Title: DDX51, ATP-dependent RNA helicase DDX51, Homo sapiens (entries 1 to 239 of 478)

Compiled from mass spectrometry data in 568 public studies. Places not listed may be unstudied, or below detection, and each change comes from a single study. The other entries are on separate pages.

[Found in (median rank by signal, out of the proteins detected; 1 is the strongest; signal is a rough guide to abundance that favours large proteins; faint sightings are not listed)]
- head and neck squamous cell carcinoma tumor — #670 of 9200 (1 study)
- iPSC-derived midbrain progenitor cells — #760 of 6700 (1 study)
- cultured breast cell line — #970 of 6900 (1 study)
- JJN-3 cells — #1300 of 8400 (1 study)
- AsPC-1 cells — #1200 of 6700 (1 study)
- NCI-H929 cells — #1400 of 8500 (1 study)
- KYSE-270 cells — #1500 of 8300 (1 study)
- CHP-212 cells — #730 of 1900 (1 study)
- D283 Med cells — #1600 of 9600 (1 study)
- MO3.13 cells — #870 of 2400 (2 studies, 250 to 1500)
- VM-Cub-1 cells — #870 of 2400 (1 study)
- HEK293 Flp-In cells — #1700 of 8400 (1 study)
- HL-60 cells — #1400 of 5500 (4 studies, 970 to 1900)
- tonsil — #1300 of 5000 (1 study)
- KM12 cells — #1500 of 6700 (1 study)
- Flp-In T-REx 293 cells — #1700 of 8300 (1 study)
- RC-K8 cells — #1700 of 7800 (1 study)
- K029A cells — #1600 of 6600 (1 study)
- HCCLM3 cells — #1600 of 5800 (1 study)
- OCI-Ly1 cells — #1800 of 7900 (1 study)
- naive pluripotent stem cells — #1400 of 4300 (1 study)
- TEX cells — #1700 of 6800 (1 study)
- LS180 cells — #2200 of 11000 (1 study)
- HMy2.C1R cells — #1900 of 7700 (1 study)
- HEL cells — #1700 of 5500 (1 study)
- 143B cells — #1500 of 4500 (1 study)
- SK-MEL-28 cells — #2400 of 11000 (1 study)
- BE(2)-C cells — #2000 of 7400 (1 study)
- blastocyst — #1800 of 5800 (1 study)
- SU.86.86 cells — #2100 of 7900 (1 study)
- HAP1 cells — #2000 of 7100 (11 studies, middle half 1900 to 2700)
- MOLT-4 cells — #1800 of 5600 (2 studies, 1300 to 2300)
- HaCaT cells (Homo sapiens with Human alphaherpesvirus 1) — #2000 of 6600 (1 study)
- SaOS-2 cells — #1800 of 5400 (2 studies, 1400 to 2200)
- SK-BR-3 cells — #1800 of 5600 (1 study)
- VL-17A cells — #2000 of 6100 (1 study)
- MIA PaCa-2 cells — #2000 of 6100 (7 studies, 820 to 3600)
- 293T cells — #2200 of 7600 (1 study)
- NALM-6 cells — #2300 of 8100 (1 study)
- 293T cells (Homo sapiens with Severe acute respiratory syndrome coronavirus 2) — #2200 of 7600 (1 study)
- RKO cells — #2000 of 5900 (7 studies, 1600 to 2800)
- SIG-M5 cells — #2000 of 5800 (1 study)
- OV231 cells — #2200 of 7200 (1 study)
- PLB-985 cells — #2000 of 5900 (1 study)
- iPSC-derived retinal pigment epithelium — #2300 of 7600 (1 study)
- PSN1 cells — #2500 of 8900 (1 study)
- Flp-In 293 cells — #2400 of 7700 (1 study)
- Jurkat cells — #2200 of 6700 (12 studies, middle half 2000 to 2800)
- A673 cells — #2200 of 6300 (1 study)
- SNU-423 cells — #2200 of 6600 (1 study)
- Kasumi-1 cells — #2000 of 5200 (2 studies, 1700 to 2300)
- KMS-34 cells — #1900 of 4700 (1 study)
- SF188 cells — #1500 of 2800 (1 study)
- BLM cells — #2500 of 7700 (1 study)
- KBM-7 cells — #2400 of 7500 (1 study)
- TIG-3 cells — #2300 of 6700 (1 study)
- RD cells — #2500 of 7700 (2 studies, 1900 to 3000)
- OCI-AML2 cells — #2000 of 5200 (2 studies, 1800 to 2300)
- MDA-MB-231-LM2 cells — #2100 of 5600 (1 study)
- KG-1 cells — #2200 of 6000 (1 study)
- A549 cells (Homo sapiens with Human adenovirus C serotype 5) — #2100 of 5600 (1 study)
- PC-3 and PC-3M cells — #1500 of 2600 (1 study)
- cultured cancer cells — #2600 of 8300 (1 study)
- H460 cells — #2000 of 4800 (2 studies, 1600 to 2400)
- RS4;11 cells — #2200 of 5800 (1 study)
- 1321N1 cells — #3000 of 11000 (1 study)
- NB4 cells — #2300 of 6000 (1 study)
- HEL92.1.7 cells — #2200 of 5800 (1 study)
- NB1 cells — #2700 of 8300 (2 studies, 1600 to 3700)
- T24 cells — #2200 of 5700 (3 studies, 1600 to 3100)
- OVCAR-8 cells — #2300 of 6300 (2 studies, 1900 to 2700)
- umbilical vein endothelial cells — #2300 of 5900 (2 studies, 1700 to 2800)
- KCNR cells — #2700 of 8700 (1 study)
- N/TERT-1 keratinocytes — #2400 of 6900 (1 study)
- MDA-MB-468 cells — #2400 of 6700 (3 studies, 2200 to 2800)
- LS174T cells — #2300 of 6000 (1 study)
- HaCaT cells — #2700 of 8400 (3 studies, 2100 to 3300)
- SW480 and SW620 cells — #1800 of 3700 (1 study)
- RH36 cells — #1900 of 4300 (1 study)
- OCI-AML3 cells — #2200 of 5200 (2 studies, 1600 to 2700)
- Mast97 cells — #2800 of 8700 (1 study)
- MEL202 R625G-DEG cells — #2700 of 7900 (1 study)
- SNU-C5 cells (Homo sapiens with Escherichia coli) — #2900 of 9100 (1 study)
- breast cell lines — #1500 of 2300 (1 study)
- HEK293T cells — #2400 of 6300 (31 studies, middle half 1900 to 3000)
- K562 cells — #2400 of 6200 (19 studies, middle half 2000 to 2900)
- UT-7 cells — #2400 of 5900 (1 study)
- SK-MEL-147 cells — #2700 of 8000 (1 study)
- JeKo-1 cells — #2300 of 5500 (1 study)
- MEG-01 cells — #2700 of 7400 (1 study)
- SUM159PT cells — #2300 of 5600 (5 studies, 1700 to 3300)
- HT-1080 cells — #2800 of 8200 (3 studies, 2200 to 3800)
- prostate cancer cells — #2900 of 8400 (2 studies, 1500 to 4200)
- germinal vesicle oocytes — #2400 of 6000 (1 study)
- A2780 cells — #2700 of 7600 (2 studies, 2500 to 3000)
- A431 cells — #2800 of 8000 (2 studies, 2400 to 3200)
- ML-2 cells — #2400 of 5800 (1 study)
- SW620 cells — #2600 of 6700 (4 studies, 1700 to 3400)
- NCI-H1568 cells — #2700 of 7200 (1 study)
- gastric cancer cell lines — #2700 of 7500 (1 study)
- OCI-AML5 cells — #2400 of 5900 (1 study)
- SK-N-BE(2)-C cells — #2200 of 4700 (1 study)
- MCF7 and T47D cells — #2700 of 7400 (1 study)
- HCT116 cells — #2500 of 6000 (25 studies, middle half 2200 to 2600)
- pancreatic cancer cells — #2500 of 6300 (3 studies, 1900 to 4100)
- tumor pericytes — #2400 of 5600 (1 study)
- NCI-H1975 cells — #2900 of 7900 (1 study)
- prostate tumor orthograft (Homo sapiens with Mus musculus) — #1700 of 3000 (1 study)
- HEK293 cells — #2700 of 7100 (31 studies, middle half 2200 to 3600)
- breast tumor — #2200 of 4600 (1 study)
- Hep3B2.1-7 cells — #2600 of 6600 (1 study)
- KM12L4a cells — #2500 of 5600 (1 study)
- dermal microvascular endothelial cells — #2700 of 6700 (2 studies, 2400 to 3000)
- 2-cell embryo — #2600 of 6100 (1 study)
- EA.hy926 cells — #2900 of 7900 (2 studies, 2100 to 3800)
- skin — #2400 of 5200 (1 study)
- T cells — #2100 of 3900 (2 studies, 1700 to 2400)
- HUVEC-CS cells — #2600 of 5900 (1 study)
- EOL-1 cells — #2500 of 5900 (1 study)
- CD4+ T cells — #2900 of 7700 (2 studies, 1100 to 4700)
- T-REx-293 cells — #2800 of 7100 (2 studies, 2600 to 3000)
- peripheral blood leukemia cells — #2500 of 5600 (3 studies, 2500 to 2700)
- SNU-C5 cells — #3000 of 8000 (1 study)
- KG-1a cells — #2600 of 6000 (1 study)
- SW480 cells — #2800 of 6900 (7 studies, 2200 to 3700)
- 1BR3-hTERT cells — #2900 of 7400 (1 study)
- SW1463 cells — #3100 of 8600 (1 study)
- Huh7 cells (Homo sapiens with MERS coronavirus) — #2800 of 6900 (1 study)
- trophectoderm-like cells — #3100 of 8600 (1 study)
- A549 cells (Homo sapiens with Influenza A virus) — #3100 of 8600 (3 studies, 2700 to 4000)
- MV4-11 cells — #2800 of 6700 (5 studies, 2000 to 3800)
- Huh7 cells (Homo sapiens with Severe acute respiratory syndrome coronavirus 2) — #2600 of 5900 (2 studies, 2300 to 2900)
- RPMI-8226 cells — #2700 of 6200 (2 studies, 2000 to 3400)
- MOLM-13 cells — #2600 of 5800 (3 studies, 860 to 3200)
- Huh7 cells — #2900 of 7400 (9 studies, middle half 2300 to 3500)
- DU145 cells — #2700 of 6200 (2 studies, 1800 to 3700)
- MAST109 cells — #3200 of 8700 (1 study)
- ME-1 cells — #2600 of 5800 (1 study)
- A549-hACE2 cells (Homo sapiens with Severe acute respiratory syndrome coronavirus 2) — #2800 of 6700 (1 study)
- AML cells — #2600 of 5800 (4 studies, 1700 to 2800)
- DLD-1 cells — #2800 of 6600 (5 studies, 1700 to 3400)
- MM6 cells — #2700 of 5900 (1 study)
- NLF cells — #2100 of 3600 (1 study)
- CD34+ hematopoietic stem/progenitor cells — #2900 of 7000 (1 study)
- Huh1 cells — #2700 of 5900 (2 studies, 2500 to 2800)
- 22Rv1 cells — #2600 of 5600 (6 studies, 1700 to 3300)
- HT-29 cells — #3000 of 7500 (5 studies, 1100 to 3400)
- imBMEP-A cells — #2100 of 3500 (1 study)
- HPAC cells — #2800 of 6100 (1 study)
- hematopoietic stem cells — #2100 of 3500 (1 study)
- MFM223 and MDA-MB-231 cells — #2900 of 6900 (1 study)
- iPSC-derived neurons — #3100 of 7500 (2 studies, 2400 to 3700)
- Mono-Mac-6 cells — #2700 of 6000 (1 study)
- colorectal cancer organoids — #2800 of 6200 (1 study)
- A375 cells — #2800 of 6100 (11 studies, middle half 2500 to 2900)
- peripheral blood AML blasts — #2700 of 5500 (1 study)
- PEO1 cells — #2800 of 6300 (1 study)
- induced pluripotent stem cells — #3200 of 7800 (12 studies, middle half 2400 to 3800)
- U-87 MG cells — #3200 of 7900 (2 studies, 3000 to 3500)
- A549 cells — #3000 of 6700 (20 studies, middle half 2800 to 3300)
- A549-hACE2 cells — #3000 of 6700 (1 study)
- THP-1 cells — #2800 of 6100 (10 studies, middle half 1500 to 3100)
- U2OS cells — #3000 of 6700 (12 studies, middle half 1900 to 3600)
- HMC3 cells — #3300 of 8100 (2 studies, 2700 to 3800)
- COR-L24 cells — #3300 of 8500 (1 study)
- SK-MEL-2 cells — #2900 of 6600 (1 study)
- embryonic stem cells — #3100 of 7200 (5 studies, 1500 to 4000)
- KM12C cells — #3000 of 6800 (1 study)
- proximal tubular epithelial cells — #2900 of 6400 (1 study)
- LP-1 cells — #3300 of 8100 (1 study)
- SD-1 cells — #2800 of 5700 (1 study)
- MelJuSo cells — #3000 of 6700 (1 study)
- BT-549 cells — #3200 of 7500 (1 study)
- MCF-7 cells — #3000 of 6600 (15 studies, middle half 2200 to 3200)
- MM.1S cells — #3000 of 6400 (6 studies, 1600 to 4400)
- LS1034 cells — #3300 of 7900 (1 study)
- cancer cell lines — #3100 of 6900 (2 studies)
- mobilized peripheral blood CD34+ cells — #3400 of 8300 (1 study)
- HepG2 cells — #3100 of 6700 (17 studies, middle half 2600 to 3600)
- MCF10A cells — #3200 of 7200 (5 studies, 1900 to 3800)
- pluripotent stem cells — #2900 of 5600 (1 study)
- GAMG cells — #3300 of 7400 (1 study)
- OVCAR-3 cells — #3500 of 8700 (2 studies, 2800 to 4200)
- T-ALL cells — #3300 of 7500 (1 study)
- NT2-D1 cells — #2600 of 4800 (1 study)
- T2 cells — #2600 of 4700 (1 study)
- H441 cells — #3400 of 7700 (2 studies, 3200 to 3600)
- acute myeloid leukemia cells — #2500 of 4300 (1 study)
- Ramos cells — #2600 of 4500 (3 studies, 2300 to 2600)
- Burkitt lymphoma tumor — #2700 of 4900 (1 study)
- OE33 cells — #2800 of 5500 (1 study)
- BT-20 cells — #3500 of 8100 (1 study)
- PL-21 cells — #2900 of 5700 (1 study)
- bladder cancer cell lines — #2700 of 4900 (1 study)
- ARPE-19 cells — #3600 of 8300 (1 study)
- iPSC-derived cardiac cells — #3200 of 6800 (1 study)
- LM3 cells — #2800 of 5300 (1 study)
- SCaBER cells — #2900 of 5400 (1 study)
- peripheral blood mononuclear cells — #2900 of 5500 (2 studies, 1800 to 4000)
- MD55A3 cells — #3400 of 7700 (1 study)
- ERα-CALUX cells — #2700 of 4700 (1 study)
- neural progenitor cells — #3400 of 7500 (2 studies, 2700 to 4100)
- MDA-MB-231 cells — #3100 of 6300 (14 studies, middle half 2400 to 3500)
- A549 cells (Homo sapiens with Severe acute respiratory syndrome coronavirus 2) — #3100 of 6000 (2 studies, 2800 to 3300)
- THP-1 macrophages (Homo sapiens with Vaccinia virus) — #3400 of 7200 (1 study)
- A549 cells (Homo sapiens with Simian adenovirus Y25 with Severe acute respiratory syndrome coronavirus 2) — #3200 of 6400 (1 study)
- UM-UC-3 cells — #2900 of 5200 (1 study)
- OV81.2 cells — #3400 of 7200 (1 study)
- 451Lu cells — #2500 of 4000 (1 study)
- A-498 cells — #3500 of 7400 (1 study)
- leukemic stem/progenitor cells — #3600 of 7800 (1 study)
- SW1990 cells — #3400 of 7000 (1 study)
- fibroblasts (Homo sapiens with Human betaherpesvirus 5) — #3400 of 6900 (1 study)
- OPM-2 cells — #3700 of 8100 (1 study)
- Caco-2 cells (Homo sapiens with Severe acute respiratory syndrome coronavirus 2) — #3500 of 7400 (1 study)
- iPSC-derived neuronal cells — #3600 of 7600 (1 study)
- liver sinusoidal endothelial cells — #3400 of 6800 (1 study)
- Calu-3 cells (Homo sapiens with Severe acute respiratory syndrome coronavirus 2) — #3500 of 7400 (3 studies, 3300 to 4700)
- DKFZ-BT40 cells — #3100 of 5600 (1 study)
- KM12SM cells — #3400 of 6700 (1 study)
- SK-N-BE(2) cells (Homo sapiens with Human alphaherpesvirus 3) — #3100 of 5600 (1 study)
- Caco-2 cells — #3600 of 7400 (1 study)
- SH-SY5Y cells — #3800 of 8400 (9 studies, middle half 3400 to 4000)
- neural stem cells — #3800 of 8400 (2 studies, 3700 to 3900)
- SK-N-BE(2) cells — #3400 of 6600 (2 studies, 2800 to 4000)
- U-937 cells — #3400 of 6400 (3 studies, 2800 to 3400)
- Huh7 cells (Homo sapiens with SARS coronavirus) — #3400 of 6500 (1 study)
- embryoid bodies — #3600 of 7200 (1 study)
- NBL-S cells — #2600 of 3900 (1 study)
- hESC-derived organoids — #3600 of 7200 (1 study)
- iPSC-derived neural cells — #3800 of 8300 (1 study)
- HLE-B3 cells — #2900 of 4600 (1 study)
- iPSC-derived astrocytes — #3500 of 6800 (2 studies, 3400 to 3600)
- iPSC-derived endothelial cells — #3500 of 6700 (1 study)
- LPS141 cells — #3500 of 6600 (1 study)
- VCaP cells — #3600 of 7100 (1 study)
- skin tumor — #3400 of 6500 (1 study)
- A1847 cells — #2800 of 4400 (1 study)
- U1 cells (Homo sapiens with Human immunodeficiency virus 1) — #3500 of 6400 (1 study)